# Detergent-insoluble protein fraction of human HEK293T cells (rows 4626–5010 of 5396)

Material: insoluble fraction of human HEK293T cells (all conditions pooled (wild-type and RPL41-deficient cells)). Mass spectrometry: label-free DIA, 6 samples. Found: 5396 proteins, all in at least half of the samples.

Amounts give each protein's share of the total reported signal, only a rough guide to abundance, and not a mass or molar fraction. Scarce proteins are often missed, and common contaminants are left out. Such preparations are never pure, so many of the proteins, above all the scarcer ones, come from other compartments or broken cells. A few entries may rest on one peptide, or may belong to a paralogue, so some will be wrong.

rank	gene name	abundance (ppm)
4626	RRAS2	3.5
4627	ZNF189	3.5
4628	PRDM10	3.5
4629	ABCC4	3.5
4630	PCYOX1L	3.5
4631	RLIM	3.5
4632	PRKACB	3.5
4633	CUL7	3.4
4634	TRMT61B	3.4
4635	CRISPLD1	3.4
4636	FBXW8	3.4
4637	TXNDC16	3.4
4638	SETD3	3.4
4639	PVR	3.4
4640	CENPT	3.4
4641	CASP7	3.4
4642	MAPKAP1	3.4
4643	SLC25A52/SLC25A51	3.4
4644	NFXL1	3.4
4645	ARMT1	3.4
4646	RC3H2	3.4
4647	NFAT5	3.4
4648	RINT1	3.4
4649	VPS37C	3.4
4650	RNF10	3.4
4651	RNASEH1	3.4
4652	ARL10	3.4
4653	PNPO	3.4
4654	CFAP410	3.4
4655	CSRP2	3.4
4656	MYNN	3.4
4657	SDC4	3.4
4658	AKT2	3.4
4659	FPGT	3.4
4660	DDA1	3.3
4661	CORO2A	3.3
4662	BPHL	3.3
4663	REPS1	3.3
4664	PAXIP1	3.3
4665	SGF29	3.3
4666	CHST14	3.3
4667	NEK4	3.3
4668	N4BP1	3.3
4669	KDM6A	3.3
4670	NAPG	3.3
4671	MIOS	3.3
4672	NFIC	3.3
4673	COMMD3	3.3
4674	PDE6D	3.3
4675	USP3	3.3
4676	ATP1B1	3.3
4677	ADAM17	3.3
4678	PTCD2	3.3
4679	SENP7	3.3
4680	ABHD16A	3.3
4681	ALX1	3.3
4682	TNKS2	3.3
4683	PHLDB3	3.3
4684	CNTN1	3.3
4685	ATXN3	3.3
4686	LDAH	3.3
4687	CNOT11	3.3
4688	COG6	3.3
4689	ALG6	3.3
4690	DYNC2I2	3.3
4691	PLXNA1	3.3
4692	GRPEL2	3.3
4693	MIA2	3.3
4694	PGS1	3.3
4695	GATD1	3.3
4696	PI4KB	3.2
4697	IREB2	3.2
4698	ACO1	3.2
4699	MARK1	3.2
4700	MICALL1	3.2
4701	SMG5	3.2
4702	HSCB	3.2
4703	BMI1	3.2
4704	GNG12	3.2
4705	STRN3	3.2
4706	CRABP2	3.2
4707	KIF9/STARD9	3.2
4708	PTPN2	3.2
4709	ARHGAP10	3.2
4710	LCN2	3.2
4711	STXBP4	3.2
4712	GCC2	3.2
4713	KDELR1	3.2
4714	G2E3	3.2
4715	ESRRA	3.2
4716	CTSH	3.2
4717	KLC4	3.2
4718	CTSV	3.2
4719	ZNF787	3.2
4720	GLUL	3.2
4721	SCNM1	3.2
4722	KLHL11	3.2
4723	ZNHIT1	3.2
4724	NDUFAF5	3.2
4725	DHX40	3.2
4726	ISL1/ISL2	3.2
4727	ITPK1	3.2
4728	GTF3C6	3.2
4729	ADPGK	3.2
4730	PJA2	3.2
4731	ARID1A	3.2
4732	IFT25	3.2
4733	EHBP1	3.2
4734	FAM216A	3.1
4735	CLGN	3.1
4736	KATNB1	3.1
4737	SPATA24	3.1
4738	BTBD9	3.1
4739	CCNC	3.1
4740	PPM1B	3.1
4741	MYO19	3.1
4742	VTI1B	3.1
4743	CHRAC1	3.1
4744	PLEKHG1	3.1
4745	IFT140	3.1
4746	ALG13	3.1
4747	GNPNAT1	3.1
4748	TCF12	3.1
4749	NUDCD2	3.1
4750	SMG1	3.1
4751	DNM3	3.1
4752	TTI2	3.1
4753	FAM171A1	3.1
4754	MCL1	3.1
4755	SAAL1	3.1
4756	MACO1	3.1
4757	TAF1A	3.1
4758	MALSU1	3.1
4759	UBL4A	3.1
4760	SIK2	3.1
4761	GLRX	3.1
4762	KIF1C	3.1
4763	DYNC2LI1	3
4764	ZWINT	3
4765	GDPD1	3
4766	NDE1	3
4767	ATXN7L2	3
4768	ACTMAP	3
4769	ELOC	3
4770	POGK	3
4771	ZSCAN25	3
4772	MCFD2	3
4773	ARMH3	3
4774	NFATC1	3
4775	P3H3	3
4776	PTPA	3
4777	PLS1	3
4778	HOOK3	3
4779	OXSR1	3
4780	WWOX	3
4781	CFDP1	2.9
4782	MNAT1	2.9
4783	LDAF1	2.9
4784	PLCG2	2.9
4785	GEN1	2.9
4786	TLK2	2.9
4787	INO80D	2.9
4788	ZNF865	2.9
4789	KDSR	2.9
4790	TUBE1	2.9
4791	PCLAF	2.9
4792	LRCH1	2.9
4793	TIGAR	2.9
4794	HELZ2	2.9
4795	PCGF3	2.9
4796	ELOF1	2.9
4797	COPS7B	2.9
4798	SLC26A2	2.9
4799	SLC25A14/SLC25A30	2.9
4800	AIDA	2.9
4801	CCNA2	2.9
4802	KLHDC4	2.9
4803	MT-ND5	2.9
4804	MLF1	2.9
4805	RABGAP1L	2.9
4806	SPAST	2.9
4807	RBM41	2.9
4808	ZSCAN5A	2.9
4809	DENND10P1/DENND10	2.8
4810	MLLT6	2.8
4811	DLX1	2.8
4812	EXOC6B	2.8
4813	ZNF564	2.8
4814	CTH	2.8
4815	GNPAT	2.8
4816	INTS14	2.8
4817	GSTM2	2.8
4818	TIMP3	2.8
4819	TOR1B	2.8
4820	ABHD18	2.8
4821	SLC29A1	2.8
4822	HPCAL1/NCALD/HPCA	2.8
4823	TBC1D17	2.8
4824	TMOD1	2.8
4825	MED26	2.8
4826	VIPAS39	2.8
4827	MTPN	2.8
4828	USP9Y	2.8
4829	ANAPC4	2.8
4830	SWAP70	2.8
4831	DCPS	2.8
4832	SLX4	2.8
4833	CRACD	2.8
4834	AUNIP	2.8
4835	SYNGR2	2.8
4836	CBY1	2.8
4837	PPTC7	2.8
4838	NEK3	2.8
4839	IQCE	2.8
4840	THAP12	2.7
4841	TTC17	2.7
4842	EPHA3	2.7
4843	ZNF195	2.7
4844	CNNM3	2.7
4845	EIF4EBP1	2.7
4846	JADE3	2.7
4847	VASP	2.7
4848	ADAMTS1	2.7
4849	RALBP1	2.7
4850	NKIRAS1	2.7
4851	MYO5B	2.7
4852	IMPA1	2.7
4853	TNPO2	2.7
4854	RETSAT	2.7
4855	BCL2L13	2.7
4856	IKBKB	2.7
4857	ZNF286B/ZNF286A	2.7
4858	POC1B	2.7
4859	AXIN1	2.7
4860	SERPINB6	2.7
4861	RABGAP1	2.7
4862	RANBP10	2.7
4863	TMEM131	2.6
4864	ANXA3	2.6
4865	PALD1	2.6
4866	PEX16	2.6
4867	UBE4B	2.6
4868	COMMD4	2.6
4869	NUDT5	2.6
4870	CERS6	2.6
4871	FEM1B	2.6
4872	MRPL33	2.6
4873	NHSL3	2.6
4874	ZNF780A	2.6
4875	THOP1	2.6
4876	PHKG2	2.6
4877	PLCB3	2.6
4878	FAM76B	2.6
4879	MRS2	2.6
4880	POLR3H	2.6
4881	WDR59	2.6
4882	ARHGAP39	2.6
4883	CUEDC2	2.6
4884	SYNRG	2.6
4885	RCOR2	2.6
4886	POLR3G	2.6
4887	EXT1	2.5
4888	ZC3H4	2.5
4889	ZNF70	2.5
4890	BLOC1S1	2.5
4891	VPS25	2.5
4892	CCDC120	2.5
4893	ZFP36L2	2.5
4894	DCLRE1A	2.5
4895	OSTC	2.5
4896	CCDC85C	2.5
4897	ZNF580	2.5
4898	SKP2	2.5
4899	ORC6	2.5
4900	D2HGDH	2.5
4901	WIPI2	2.5
4902	DUSP12	2.5
4903	RAB27A	2.5
4904	UBXN4	2.5
4905	NXT2	2.5
4906	BAG5	2.5
4907	GIGYF1	2.5
4908	TRAF3	2.5
4909	CRELD2	2.5
4910	ALG14	2.5
4911	OSTF1	2.5
4912	B3GLCT	2.5
4913	HMG20B	2.5
4914	PHF23	2.5
4915	WDR73	2.5
4916	SMG9	2.5
4917	CEP76	2.5
4918	ADRM1	2.4
4919	SP4	2.4
4920	ARNT	2.4
4921	ATF6	2.4
4922	STX3	2.4
4923	SBNO1	2.4
4924	DIS3L	2.4
4925	ZBTB41	2.4
4926	ARL14EP	2.4
4927	SACS	2.4
4928	ZNF7	2.4
4929	NR2F1/NR2F2	2.4
4930	DPH1	2.4
4931	RNF213	2.4
4932	RASAL2	2.4
4933	ACVR1	2.4
4934	SNAI2	2.4
4935	JPT2	2.4
4936	EDIL3	2.4
4937	AKT1S1	2.4
4938	ME1	2.4
4939	LGALS3BP	2.4
4940	PRKAR2B	2.3
4941	MTBP	2.3
4942	DNAJB2	2.3
4943	VPS13C	2.3
4944	MTFMT	2.3
4945	NUDT1	2.3
4946	SAV1	2.3
4947	TNRC6B	2.3
4948	PRNP	2.3
4949	SLC4A1AP	2.3
4950	MEX3A	2.3
4951	ARHGEF17	2.3
4952	PLAT	2.3
4953	GPS2	2.3
4954	ZNF14	2.3
4955	NRDE2	2.3
4956	YIPF5	2.3
4957	ETV3	2.3
4958	TPD52L1	2.3
4959	KIFC1	2.3
4960	BAG3	2.3
4961	ATF2	2.3
4962	RELCH	2.3
4963	CDS2	2.2
4964	C17orf75	2.2
4965	TCHP	2.2
4966	MTRR	2.2
4967	GPRASP3	2.2
4968	ASS1	2.2
4969	RABEP1	2.2
4970	WDR91	2.2
4971	GINS1	2.2
4972	ARMCX5	2.2
4973	PEX2	2.2
4974	SNTB1	2.2
4975	ANKRD13A	2.2
4976	CNTRL	2.2
4977	HIP1	2.2
4978	FGFR2	2.2
4979	SPIRE1	2.2
4980	COMMD1	2.2
4981	FMNL3	2.2
4982	BIRC2	2.2
4983	PLCD3	2.2
4984	DHODH	2.2
4985	ZNF202	2.2
4986	CAMSAP2	2.2
4987	CCSER2	2.2
4988	ASCC2	2.2
4989	FUCA1	2.2
4990	TRMT1	2.2
4991	IVNS1ABP	2.2
4992	ESPL1	2.2
4993	CCDC174	2.2
4994	FAM91A1	2.1
4995	DPP9	2.1
4996	ACADL	2.1
4997	N4BP2L2	2.1
4998	LENG1	2.1
4999	LENG8	2.1
5000	NXN	2.1
5001	RMND5A	2.1
5002	ANKRD46	2.1
5003	MYG1	2.1
5004	CASZ1	2.1
5005	ABI1	2.1
5006	MINK1	2.1
5007	KIF3B	2.1
5008	R3HCC1	2.1
5009	EIPR1	2.1
5010	EYA1	2.1